== Slfn5 (Schlafen family member 5) in Mus musculus ==

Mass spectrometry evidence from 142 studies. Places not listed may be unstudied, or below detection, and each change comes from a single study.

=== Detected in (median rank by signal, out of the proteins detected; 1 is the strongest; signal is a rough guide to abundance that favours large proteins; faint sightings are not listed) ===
  glomerular endothelial cells [no. 440 of 4000 (1 study)]
  glomeruli [no. 770 of 9700 (1 study)]
  liver endothelial cells [no. 610 of 4100 (1 study)]
  spinal cord macrophages [no. 1100 of 8400 (1 study)]
  kidney glomerulus [no. 1100 of 8800 (1 study)]
  preosteoclasts [no. 1000 of 5600 (1 study)]
  mesangial cells [no. 910 of 3500 (1 study)]
  bEnd.3 cells [no. 1200 of 5300 (2 studies)]
  bone marrow-derived macrophages [no. 1200 of 5600 (10 studies, middle half 880 to 1700)]
  bone marrow monocytes [no. 1100 of 4100 (1 study)]
  B cells [no. 1200 of 4700 (2 studies, 740 to 1700)]
  splenic CD4+ T cells [no. 750 of 1700 (1 study)]
  heart endothelial cells [no. 570 of 820 (1 study)]
  naive CD4+ T cells [no. 1200 of 3500 (4 studies, 800 to 1400)]
  skeletal muscle [no. 1900 of 7500 (2 studies, 1100 to 2600)]
  blood myeloid cells [no. 1800 of 6000 (1 study)]
  liver sinusoidal endothelial cells [no. 1900 of 6500 (1 study)]
  diaphragm [no. 1900 of 6100 (1 study)]
  brain endothelial cells [no. 1600 of 3700 (6 studies, 500 to 2100)]
  glomerulus [no. 1900 of 5100 (4 studies, 1600 to 3900)]
  subcutaneous adipose tissue [no. 2200 of 6200 (2 studies, 1700 to 2700)]
  lung [no. 2300 of 6300 (14 studies, middle half 2100 to 2900)]
  visceral adipose tissue [no. 2700 of 8700 (1 study)]
  CD4+ T cells [no. 2400 of 7100 (4 studies, 1100 to 2800)]
  dorsal root ganglion macrophages [no. 1300 of 1900 (1 study)]
  cultured microglia [no. 2500 of 7000 (1 study)]
  T cells [no. 2200 of 5100 (2 studies, 1300 to 3000)]
  lung neutrophils [no. 2000 of 4200 (1 study)]
  spleen T cells [no. 1800 of 3300 (1 study)]
  activated CD4+ T cells [no. 2200 of 4400 (1 study)]
  spleen [no. 2900 of 7500 (9 studies, middle half 2400 to 3700)]
  brown adipose tissue [no. 2300 of 4700 (7 studies, 1200 to 3400)]
  CD8 T cells [no. 2800 of 6600 (4 studies, 1400 to 4400)]
  colon [no. 3300 of 8800 (3 studies, 3200 to 5700)]
  thymus [no. 3200 of 7900 (2 studies, 3100 to 3300)]
  subcutaneous white adipose tissue [no. 2900 of 6100 (3 studies, 2700 to 2900)]
  adipose tissue [no. 3000 of 6500 (1 study)]
  heart left ventricle [no. 2700 of 5000 (3 studies, 1400 to 2900)]
  kidney [no. 3100 of 6700 (11 studies, middle half 2900 to 3700)]
  forebrain [no. 3400 of 7600 (1 study)]
  heart [no. 2900 of 5500 (9 studies, middle half 2100 to 3600)]
  small intestine [no. 2800 of 5200 (1 study)]
  microglia [no. 3400 of 7400 (1 study)]
  spleen B cells [no. 3100 of 5900 (2 studies, 2800 to 3400)]
  splenic red pulp macrophages [no. 3200 of 6400 (1 study)]
  peritoneal macrophages [no. 3400 of 6800 (1 study)]
  gonadal white adipocytes [no. 3600 of 7600 (1 study)]
  naive CD8+ T cells [no. 2900 of 4700 (2 studies, 2600 to 3100)]
  gonadal adipose tissue [no. 3400 of 6400 (1 study)]
  cardiomyocytes [no. 3300 of 5800 (2 studies, 2300 to 4200)]
  right atrium [no. 3200 of 5500 (2 studies)]
  pericytes [no. 3100 of 5000 (1 study)]
  RAW264.7 cells [no. 3100 of 4900 (1 study)]
  left atrium [no. 3200 of 5300 (2 studies, 2800 to 3600)]
  right ventricle [no. 3100 of 4900 (3 studies, 2500 to 3300)]
  soleus muscle [no. 3000 of 4700 (2 studies, 2900 to 3200)]
  left ventricle [no. 3300 of 4800 (3 studies, 2600 to 3300)]
  liver [no. 4400 of 8200 (8 studies, middle half 3300 to 5200)]
  bone marrow [no. 4300 of 7600 (2 studies, 4000 to 4500)]
  colon epithelial cells [no. 4300 of 7700 (1 study)]
  pancreas [no. 4800 of 7900 (1 study)]
  brain [no. 7400 of 11000 (1 study)]

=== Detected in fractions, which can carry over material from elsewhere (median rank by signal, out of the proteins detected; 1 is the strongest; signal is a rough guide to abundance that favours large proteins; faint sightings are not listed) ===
  dermal microvascular endothelial cells, extracellular vesicles [no. 830 of 3300 (1 study)]
  brain microvessels, microvascular fragments [no. 2100 of 9100 (1 study)]
  bone marrow, cytoplasm [no. 1900 of 7300 (1 study)]
  heart left ventricle, soluble fraction [no. 1700 of 5500 (1 study)]

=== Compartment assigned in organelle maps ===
  nucleus [RAW264.7 cells]

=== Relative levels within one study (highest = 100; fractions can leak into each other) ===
  right atrium 100, right ventricle 90, left atrium 64, left ventricle 31
  glomerular endothelial cells 100, mesangial cells 41, podocytes 2
  cultured microglia 100, microglia 6
  lung 100, spleen 81, small intestine 79, subcutaneous white adipose tissue 77, down to brain 19

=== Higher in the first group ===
  LPS + IL-4 stimulation vs naive — primary B cells from mouse lymph nodes, activated in culture — 2.8× (n=3)
  MYCi361 vs untreated, both activated — primary B cells from mouse lymph nodes — 2.8× (n=3)
  LPS and IL-4 (24 h) vs naive — CD19+ B cells sorted from lymph nodes of adult C57BL/6 mice — 1.9× (n=3)
  TLR9 ligand added vs none, in wild-type B cells stimulated with anti-IgM and anti-CD40 — splenic CD23+ B cells from mice, purified and stimulated in vitro — 1.5× (n=4)
  TLR9 ligand added vs none, in Rock1 knockout B cells stimulated with anti-IgM and anti-CD40 — splenic CD23+ B cells from mice, purified and stimulated in vitro — 1.7× (n=4)
  GATA-2 -77 enhancer mutant vs wild type — FACS-sorted blood progenitor cells from mice — 8.6× (n=3)
  Compound 27 Elovl1 inhibitor (5 days) vs vehicle — cytoplasmic fraction of bone marrow cells from INR leukemic mice co-cultured with bone marrow endothelial cells — 2.1× (n=3)
  MHV-A59 infection (16 h) vs mock — GM-CSF-induced bone marrow-derived dendritic cells from mice — 3.7× (n=3)
  MHV-A59 infection (24 h) vs mock — GM-CSF-induced bone marrow-derived dendritic cells from mice — 5.2× (n=3)
  LPS (6 h) vs untreated, wild type — bone marrow-derived macrophages from mice — 4.6× (n=3)
  LPS (24 h) vs untreated, wild type — bone marrow-derived macrophages from mice — 4.2× (n=3)
  LPS (48 h) vs untreated, wild type — bone marrow-derived macrophages from mice — 3.8× (n=3)
  LPS vs untreated — bone marrow-derived macrophages of C57BL/6 mice differentiated in culture with CSF1 — 7.9× (n=3)
  LPS (10 ng/ml, 24 h) vs untreated — bone marrow-derived macrophages differentiated in vitro with M-CSF from C57BL/6J mice — 2.8× (n=4)
  SGC-0946 vs DMSO — mouse CD8 T cells activated and expanded in culture for 8 days — 5.9× (n=4)
  treated vs untreated — distal colon of mice — 1.9× (n=8)
  CDAHFD vs regular chow — liver of mice — 1.9× (n=6)
  advanced NASH (fibrotic) vs normal — liver of mice — 2.4× (n=8)
  high-fat diet vs normal chow diet — liver of mice — 1.5× (n=8)
  LPS vs saline control — lung of adult male C57BL/6 mice — 1.9× (n=3)
  LPS plus insulin vs saline control — lung of adult male C57BL/6 mice — 1.6× (n=3)
  LPS (100 ng/ml, 24 h) vs untrained — macrophages differentiated in culture from mouse Hoxb8 progenitors with M-CSF — 8.4× (n=4)
  poly(I:C) (10 µg/ml, 24 h) vs untrained — macrophages differentiated in culture from mouse Hoxb8 progenitors with M-CSF — 7.5× (n=4)
  APP NL-G-F knock-in vs wild type, 12 months old — CD11b-positive microglia isolated from cerebrum of mice — 9.3× (n=3)
  CpG vs mock — MutuDC dendritic cell line from mouse — 26× (n=3)
  bafilomycin A1 vs mock — MutuDC dendritic cell line from mouse — 4.4× (n=3)
  cerulein-induced acute pancreatitis vs sham — pancreas of mice — 1.9× (n=6)
  beta-cell Vps41 knockout vs floxed control — pancreatic islets of female mice — 2.4× (n=3)
  siRNA knockdown vs negative control siRNA — cultured NG2-positive pericytes from mouse skin — 2.3× (n=3)
  treated vs untreated — proximal colon of mice — 2.1× (n=8)
  IFN-γ and LPS (24 h) vs untreated — mouse RAW264.7 macrophage cell line — 12× (n=3, technical repeats)
  LPS vs untreated, in ROSA control knockout cells — RAW264.7-Dox-Cas9 mouse macrophage cells with Cas9 induced by doxycycline — 5.2× (n=3)
  high-fat diet, L-NAME and chronic hypoxia vs standard chow diet — right ventricle of adult mice — 1.5× (n=4)
  4 weeks vs 1 week of age — spleen of C57BL/6J mice — 3.5× (n=10)
  pathogenic Th2 (TSLP + anti-GITR) vs classical Th2 polarisation, in HDAC1 knockout cells — in vitro polarised CD4+ T cells from spleen and lymph nodes of mice — 1.7× (n=4)
  high-fat diet vs control diet — visceral white adipose tissue of adult male C57BL/6 mice — 1.5× (n=6)

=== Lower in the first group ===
  activated vs naive — primary B cells from mouse lymph nodes — 23× (n=3)
  anti-CD40 (40 h) vs naive — B cells purified from lymph nodes of adult C57BL/6 mice — 8.1× (n=3)
  anti-CD40 + IL-4 (40 h) vs naive — B cells purified from lymph nodes of adult C57BL/6 mice — 5.4× (n=3)
  anti-IgM (40 h) vs naive — B cells purified from lymph nodes of adult C57BL/6 mice — 97× (n=3)
  anti-IgM + anti-CD40 (40 h) vs naive — B cells purified from lymph nodes of adult C57BL/6 mice — 46× (n=3); this study has 2 more such comparisons
  chronic inflammation vs control, in CD11b-low precursors — Ly6C-high CD11b-low monocytes (homeostatic osteoclast precursors) sorted from bone marrow of mice — 3.7× (n=4)
  late G1 (high phospho-Rb) vs G0/early G1 (low phospho-Rb) — activated OT-1 CD8 T cells expanded in culture from mouse lymph nodes, fixed and sorted by cell cycle phase — 2.9× (n=3)
  CD3/CD28 stimulation for 48 h vs not stimulated, Foxk1 knockout — CD8+ T cells from wild-type mice — 11× (n=4)
  medium from Atg7 knockout adipocytes vs medium from wild type adipocytes, both on high-fat diet — medium conditioned for 24 h by gonadal white adipose tissue adipocytes from high-fat-diet-fed mice — 1.7× (n=4)
  CCDC134 knockout vs control sgRen — Hoxb8-immortalized myeloid progenitors from C57BL/6 mice differentiated into macrophages in culture — 2.7× (n=4)
  Kdm5b knockout pool vs wild type, both with LPS for 24 h — immortalized adult-derived mouse microglial (IMG) cells — 2.3× (n=3)
  24 h activation with anti-CD3/CD28 vs resting, young mice — naive CD4+ T cells purified from spleens of mice — 6.3× (n=3)
  Psmb7 knockout vs ROSA control knockout, both stimulated with LPS — RAW264.7-Dox-Cas9 mouse macrophage cells with Cas9 induced by doxycycline — 1.6× (n=3)
  activated (CD11a-positive) vs control (CD11a-negative) CD4+ T cells, in wild-type mice — flow-sorted splenic CD4+ T cells from Plasmodium chabaudi-infected mice at day 6 of infection — 5× (n=3)
  activated (CD11a-positive) vs control (CD11a-negative) CD4+ T cells, in P2rx7 knockout mice — flow-sorted splenic CD4+ T cells from Plasmodium chabaudi-infected mice at day 6 of infection — 4.4× (n=3)

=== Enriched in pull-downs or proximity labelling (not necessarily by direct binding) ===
  5' triphosphate ssRNA vs 5' hydroxyl ssRNA — nucleic acid affinity pull-downs from lysates of mouse RAW 264.7 macrophages — quantified only in ssRNA-PPP (n=4)

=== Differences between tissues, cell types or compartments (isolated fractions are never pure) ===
  CD11b-high vs CD11b-low precursors, both from control mice — Mus musculus bone marrow monocytes — 5× higher (n=4)
  isolated brain endothelial cells vs full brain tissue — Mus musculus — 64× higher (n=4)
  lung vs liver, ZT10 — Mus musculus nuclear extract — 3.6× higher (n=3)
  mesangial cells vs endothelial cells — Mus musculus — 2.4× lower (n=5)
  pDC vs cDC2 — Mus musculus — 1.7× lower (n=4)
  podocytes vs endothelial cells — Mus musculus — 44× lower (n=5)